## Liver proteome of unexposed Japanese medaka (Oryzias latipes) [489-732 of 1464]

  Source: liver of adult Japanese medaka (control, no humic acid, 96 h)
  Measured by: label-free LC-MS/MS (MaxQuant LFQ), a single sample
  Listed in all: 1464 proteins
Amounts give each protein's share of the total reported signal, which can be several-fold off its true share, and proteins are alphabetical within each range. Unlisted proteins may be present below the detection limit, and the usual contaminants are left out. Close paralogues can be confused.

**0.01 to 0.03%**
  A0A3B3H524 – CN hydrolase domain-containing protein
  A0A3B3HWL0 – Iodothyronine deiodinase
  A0A3B3HZF1 – Spectrin alpha, non-erythrocytic 1
  A0A3B3IFR8 – DUF4371 domain-containing protein
  aars1 – Alanine--tRNA ligase
  abcd3 – ATP-binding cassette sub-family D member 3
  abhd6 – AB hydrolase-1 domain-containing protein
  acadl – Long-chain specific acyl-CoA dehydrogenase, mitochondrial
  acads – Short-chain specific acyl-CoA dehydrogenase, mitochondrial
  acadvl – Very long-chain specific acyl-CoA dehydrogenase, mitochondrial
  ahnak – PDZ domain-containing protein
  AK2 – Adenylate kinase 2, mitochondrial
  ak4 – GTP:AMP phosphotransferase AK3, mitochondrial
  aldh16a1 – Aldehyde dehydrogenase 16 family, member A1
  amacr – Alpha-methylacyl-CoA racemase
  anxa1 – Annexin
  apmap – Adipocyte plasma membrane-associated protein
  arcn1 – Coatomer subunit delta
  as3mt – Methyltranfer_dom domain-containing protein
  atp5f1d – ATP synthase F1 subunit delta
  atp5mg – ATP synthase subunit
  atp6v1a – H(+)-transporting two-sector ATPase
  C11orf54 – DUF1907 domain-containing protein
  CAPZA2 – F-actin-capping protein subunit alpha
  capzb – F-actin-capping protein subunit beta
  cct2 – CCT-beta
  cct7 – T-complex protein 1 subunit eta
  cct8 – CCT-theta
  cfi – Complement factor I
  clta – Clathrin light chain
  cnbp – CCHC-type zinc finger, nucleic acid binding protein a
  cobll1 – Cordon-bleu WH2 repeat protein like 1
  COII – Cytochrome c oxidase subunit 2
  col1 – Collagen, type I, alpha 1a
  comt – Uncharacterized protein
  copb1 – Coatomer subunit beta
  cpox – Coproporphyrinogen oxidase
  cpt2 – Carn_acyltransf domain-containing protein
  creld2 – Uncharacterized protein
  ctsL – Cathepsin L
  dao – DAO domain-containing protein
  dcxr – Dicarbonyl/L-xylulose reductase
  ddx3x – RNA helicase
  decr2 – Uncharacterized protein
  dhrs1 – Dehydrogenase/reductase (SDR family) member 1
  dhrs4 – Dehydrogenase/reductase (SDR family) member 4
  dkc1 – PUA domain-containing protein
  dsp – Desmoplakin a
  ebp – EXPERA domain-containing protein
  ech1 – Uncharacterized protein
  eci2 – ACB domain-containing protein
  eif2s1 – Eukaryotic translation initiation factor 2 subunit 1
  EIF3B – Eukaryotic translation initiation factor 3 subunit B
  eif3e – Eukaryotic translation initiation factor 3 subunit E
  EIF3G – Eukaryotic translation initiation factor 3 subunit G
  eif3l – Eukaryotic translation initiation factor 3 subunit L
  eif4a3 – RNA helicase
  eif4b – RRM domain-containing protein
  eif4h – Eukaryotic translation initiation factor 4H
  etfdh – Electron transfer flavoprotein-ubiquinone oxidoreductase
  FAHD2A – FAA_hydrolase domain-containing protein
  fbl – Uncharacterized protein
  fdps – Farnesyl pyrophosphate synthase
  FH – Fumarate hydratase, mitochondrial
  galk1 – Galactokinase
  ganab – Gal_mutarotas_2 domain-containing protein
  ggcx – Gamma-glutamyl carboxylase
  gnai2 – Guanine nucleotide-binding protein G(i) subunit alpha-2
  gnmt – Glycine N-methyltransferase
  gpx1 – Glutathione peroxidase
  H2L522 – Ig-like domain-containing protein
  H2MD25 – UDP-glucuronosyltransferase
  H2MEE3 – Fatty acid synthase
  H2N2B4 – UDPGT domain-containing protein
  habp2 – trypsin
  hacl1 – Uncharacterized protein
  hao1 – FMN hydroxy acid dehydrogenase domain-containing protein
  hm13 – Histocompatibility (minor) 13
  hnrnpk – Heterogeneous nuclear ribonucleoprotein K
  hnrnpm – Heterogeneous nuclear ribonucleoprotein M
  HNRNPUL1 – Uncharacterized protein
  hsd17b14 – Hydroxysteroid (17-beta) dehydrogenase 14
  hspe1 – 10 kDa heat shock protein, mitochondrial
  iars1 – Isoleucyl-tRNA synthetase
  idi1 – Isopentenyl-diphosphate Delta-isomerase
  ivd – Butyryl-CoA dehydrogenase
  kars1 – Lysine--tRNA ligase
  khk – PfkB domain-containing protein
  kpnb1 – Importin N-terminal domain-containing protein
  kynu – Kynureninase
  lasp1 – LIM and SH3 domain protein 1
  lgmn – Asparaginyl endopeptidase
  LOC100125502 – Dehydrogenase/reductase (SDR family) member 9
  LOC101154783 – CYTOSOL_AP domain-containing protein
  LOC101155341 – Pyridoxal kinase
  LOC101155523 – Uncharacterized protein
  LOC101156175 – Amine oxidase
  LOC101157089 – Coatomer subunit beta
  LOC101157309 – Solute carrier family 25 member 1
  LOC101157528 – Cytochrome P450, family 2, subfamily AD, polypeptide 2
  LOC101157689 – RAB7a, member RAS oncogene family
  LOC101158031 – SET nuclear proto-oncogene
  LOC101158186 – HABP4_PAI-RBP1 domain-containing protein
  LOC101158550 – Nucleophosmin
  LOC101158558 – Eukaryotic translation initiation factor 4 gamma, 1a
  LOC101158915 – Aminopeptidase
  LOC101159005 – Dimethylaniline monooxygenase
  LOC101159016 – small monomeric GTPase
  LOC101159052 – EF-hand domain-containing protein
  LOC101159085 – Fibronectin
  LOC101159282 – Diablo homolog, mitochondrial
  LOC101159525 – Transgelin
  LOC101159604 – Alpha-2-macroglobulin-like
  LOC101160707 – Carn_acyltransf domain-containing protein
  LOC101161087 – Carbonic anhydrase
  LOC101161270 – Aminotran_1_2 domain-containing protein
  LOC101161354 – Glutathione S-transferase 3, mitochondrial
  LOC101161439 – Apolipoprotein A-IV a
  LOC101161751 – DUF3456 domain-containing protein
  LOC101162163 – Collagen, type I, alpha 1b
  LOC101162259 – Proteasome subunit alpha type
  LOC101162393 – Phospholipase A2, group XIIB
  LOC101162647 – Chloride intracellular channel protein
  LOC101162720 – Lymphocyte cytosolic protein 1 (L-plastin)
  LOC101162768 – Voltage-dependent anion-selective channel protein 3
  LOC101162989 – 6-phosphofructo-2-kinase
  LOC101163104 – Reticulon
  LOC101163146 – Protein transport protein SEC23
  LOC101163550 – SpaA domain-containing protein
  LOC101163695 – Cystatin domain-containing protein
  LOC101163736 – Sorting nexin-1
  LOC101165021 – Cholesterol 24-hydroxylase
  LOC101165167 – High mobility group box 1a
  LOC101165241 – Protein disulfide-isomerase
  LOC101165337 – ATP-binding cassette, sub-family C (CFTR/MRP), member 2
  LOC101166133 – Eukaryotic translation initiation factor 3 subunit D
  LOC101166435 – Allantoinase
  LOC101166514 – ATPase inhibitor, mitochondrial
  LOC101166735 – Core histone macro-H2A
  LOC101166777 – Tubulin alpha chain
  LOC101166789 – IF rod domain-containing protein
  LOC101166956 – Large ribosomal subunit protein eL22
  LOC101166982 – Epoxide hydrolase
  LOC101167129 – High mobility group nucleosome binding domain 6
  LOC101167259 – Aldo_ket_red domain-containing protein
  LOC101167304 – Apple domain-containing protein
  LOC101167400 – Ependymin-like 1
  LOC101167529 – Small monomeric GTPase
  LOC101167624 – H15 domain-containing protein
  LOC101167730 – Glyceraldehyde-3-phosphate dehydrogenase
  LOC101167965 – Indoleamine 2,3-dioxygenase 1
  LOC101168328 – Cytochrome c oxidase subunit NDUFA4
  LOC101168388 – UDP-glucuronosyltransferase
  LOC101169791 – ENTH domain-containing protein
  LOC101170101 – Glutamine--fructose-6-phosphate transaminase (isomerizing)
  LOC101170179 – Cytochrome c oxidase polypeptide Va
  LOC101170982 – Lysosome-associated membrane glycoprotein 2-like luminal domain-containing protein
  LOC101171076 – Uncharacterized protein
  LOC101171114 – Arginase
  LOC101171328 – Isocitrate dehydrogenase
  LOC101171337 – Threonyl-tRNA synthetase
  LOC101171366 – Na(+)/H(+) exchange regulatory cofactor NHE-RF
  LOC101171566 – Hephaestin
  LOC101172700 – V-type proton ATPase subunit G
  LOC101172907 – UDPGT domain-containing protein
  LOC101173135 – Vitellogenin domain-containing protein
  LOC101173293 – Kininogen
  LOC101173301 – Filamin A
  LOC101173315 – GOLD domain-containing protein
  LOC101173380 – Cysteine-S-conjugate beta-lyase 2
  LOC101173617 – Malate synthase
  LOC101174858 – Arylesterase
  LOC101174914 – RRM domain-containing protein
  LOC101175104 – Arylesterase
  LOC101175316 – Aldo_ket_red domain-containing protein
  LOC101175524 – KH domain-containing protein
  LOC101175668 – Amine oxidase
  LOC111948302 – GOLD domain-containing protein
  LOC111949049 – Proteasome subunit beta
  lrpap1 – Low density lipoprotein receptor-related protein associated protein 1
  mif – Uncharacterized protein
  mnep – Metalloendopeptidase
  MTARC2 – MOSC domain-containing protein
  NACA – NAC-A/B domain-containing protein
  naga – Alpha-galactosidase
  nars1 – Asparagine--tRNA ligase
  NDUFS1 – NADH-ubiquinone oxidoreductase 75 kDa subunit, mitochondrial
  nit2 – CN hydrolase domain-containing protein
  nsfl1c – NSFL1 cofactor p47
  OGDH – Transket_pyr domain-containing protein
  Ol-Gb1 – Guanine nucleotide-binding protein beta subunit
  OlPC4 – Activated RNA polymerase II transcriptional coactivator p15
  oxct1 – Succinyl-CoA:3-ketoacid-coenzyme A transferase
  pcca – Propanoyl-CoA:carbon dioxide ligase subunit alpha
  pepd – AMP_N domain-containing protein
  phb2 – Prohibitin
  phyhd1 – Uncharacterized protein
  pipox – DAO domain-containing protein
  pnpo – Pyridoxal 5-phosphate synthase
  ppid – PPIase cyclophilin-type domain-containing protein
  ppt1 – Palmitoyl-protein hydrolase 1
  prdx5 – Peroxiredoxin-5
  prkcsh – Glucosidase 2 subunit beta
  psma3 – Proteasome subunit alpha type
  psma5 – Proteasome subunit alpha type
  psma8 – Proteasome subunit alpha type
  psmc1 – AAA domain-containing protein
  psmd13 – Proteasome 26S subunit, non-ATPase 13
  psmd2 – 26S proteasome non-ATPase regulatory subunit 2
  RAB11A – Uncharacterized protein
  ran – GTP-binding nuclear protein Ran
  ranbp1 – RanBD1 domain-containing protein
  rcc1 – Uncharacterized protein
  RPL35A – 60S ribosomal protein L35a
  RPL36A – Uncharacterized protein
  rps24 – Small ribosomal subunit protein eS24
  sar1b – small monomeric GTPase
  sccpdh – Saccharopine dehydrogenase-like oxidoreductase
  sfxn1 – Sideroflexin-1
  SLC25A20 – Solute carrier family 25 member 20
  slc2a2 – MFS domain-containing protein
  snu13 – Ribonucloprotein
  sod2 – Superoxide dismutase
  spcs2 – Microsomal signal peptidase 25 kDa subunit
  spcs3 – Signal peptidase complex subunit 3
  srp72 – Signal recognition particle subunit SRP72
  ssr1 – Signal sequence receptor subunit alpha
  stbd1 – CBM20 domain-containing protein
  stip1 – Uncharacterized protein
  tbt-bp1 – Tributyltin-binding protein type 1
  tbxas1 – Thromboxane-A synthase
  tcp1 – CCT-alpha
  thop1 – Peptidase_M3 domain-containing protein
  TKT – TRANSKETOLASE_1 domain-containing protein
  tmem214 – Transmembrane protein 214
  tpp1 – Peptidase S53 domain-containing protein
  ttc38 – Tetratricopeptide repeat protein 38
  txndc5 – Thioredoxin domain-containing protein 5
  uggt1 – UDP-glucose ceramide glucosyltransferase-like 1
  uso1 – General vesicular transport factor p115
  wap65-like – Hemopexin
  WDR1 – WD_REPEATS_REGION domain-containing protein
  xdh – Xanthine dehydrogenase
  yars1 – Tyrosine--tRNA ligase